Homo sapiens PPP2R3C – Serine/threonine-protein phosphatase 2A regulatory subunit B'' subunit gamma

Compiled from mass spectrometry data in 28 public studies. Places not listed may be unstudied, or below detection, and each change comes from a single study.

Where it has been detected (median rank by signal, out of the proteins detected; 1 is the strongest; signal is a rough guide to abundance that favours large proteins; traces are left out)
- blastocyst	#3200 of 5800 (1 study)
- HEK293 cells	#4400 of 9600 (2 studies, 2300 to 6600)
- germinal vesicle oocytes	#3800 of 6000 (1 study)
- D283 Med cells	#5200 of 9600 (1 study)
- NCI-H660 cells	#5300 of 9500 (1 study)
- K562 cells	#4600 of 6900 (2 studies, 3700 to 5600)
- LM2 cells	#4900 of 7400 (1 study)
- RC-K8 cells	#5200 of 7800 (1 study)
- HEK293T cells	#5300 of 8100 (3 studies, 4900 to 6300)
- Flp-In T-REx 293 cells	#5600 of 8300 (1 study)
- U2OS cells	#5800 of 8700 (1 study)
- SH-SY5Y cells	#5900 of 8700 (1 study)
- Huh7 cells	#6500 of 10000 (2 studies, 5900 to 7100)
- MAST109 cells	#6000 of 8700 (1 study)
- Mast97 cells	#6000 of 8700 (1 study)

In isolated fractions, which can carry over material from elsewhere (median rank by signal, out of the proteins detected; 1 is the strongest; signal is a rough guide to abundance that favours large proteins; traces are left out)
- KE-37 cells, centrosomes	#270 of 3000 (1 study)

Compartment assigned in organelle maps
- cytosol, including cytoskeleton	HCC827 cells, NCI-H322 cells
- cytosol	NCI-H2009 cells, NCI-H727 cells

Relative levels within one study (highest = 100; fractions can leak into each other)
- fractions of neural stem cells: nucleus 100, cytosol 54, whole 45

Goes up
- Torin2 (24 h) vs DMSO [human HMC3 microglial cells]: 1.9-fold (n=3)
- temozolomide for 3 days vs untreated [human U251 glioblastoma cells under continuous temozolomide treatment]: 1.6-fold (n=5)
- temozolomide for 6 days vs untreated [human U251 glioblastoma cells under continuous temozolomide treatment]: 1.9-fold (n=5)
- temozolomide for 10 days vs untreated [human U251 glioblastoma cells under continuous temozolomide treatment]: 1.6-fold (n=5)
- temozolomide for 13 days vs untreated [human U251 glioblastoma cells under continuous temozolomide treatment]: 1.5-fold (n=5)

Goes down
- day 8 vs day 0 of neuronal differentiation [H9 human embryonic stem cells differentiating into induced neurons by NGN2 induction]: 1.5-fold (n=2)
- day 10 vs day 0 of neuronal differentiation [H9 human embryonic stem cells differentiating into induced neurons by NGN2 induction]: 1.6-fold (n=2)
- day 12 vs day 0 of neuronal differentiation [H9 human embryonic stem cells differentiating into induced neurons by NGN2 induction]: 1.5-fold (n=2)
- iPSC 201B7 vs parental dermal fibroblasts [human induced pluripotent stem cells 201B7 vs human dermal fibroblasts HDF1388 in culture]: 1.8-fold (n=3)
- iPSC-derived endothelial cells (day 21) vs undifferentiated iPSCs [human iPSC-derived endothelial cells vs human induced pluripotent stem cells]: 2.9-fold (n=3)
- palbociclib (7 days) vs DMSO, in serum-containing medium [human MDA-MB-231 breast cancer cells]: 1.3-fold (n=2)
- differentiation for 10 days vs undifferentiated, wild type [human SH-SY5Y neuroblastoma cells]: quantified only in WT undifferentiated (n=3)

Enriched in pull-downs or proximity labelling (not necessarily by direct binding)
- APEX2-ULK1 wild type vs APEX2 alone, both tethered to mitochondria [APEX2 proximity-labelling streptavidin pull-downs from human U2OS Flp-In T-REx cells expressing mitochondria-anchored FRB-FIS1]: quantified only in ULK1 wild-type (n=3)

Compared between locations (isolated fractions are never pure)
- nucleus vs whole cell input [human neural stem cells]: 2.1-fold higher (n=4)
- nucleus vs cytosol [human neural stem cells]: 1.8-fold higher (n=4)